== DG O-38:1 ==

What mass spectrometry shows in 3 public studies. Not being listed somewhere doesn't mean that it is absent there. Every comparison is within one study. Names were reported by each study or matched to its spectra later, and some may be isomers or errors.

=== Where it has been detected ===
* skeletal muscle (Danio rerio) — 1 study
* frontal cortex (Homo sapiens) — 1 study
* cerebral cortex (Mus musculus) — 1 study
* liver (Mus musculus) — 1 study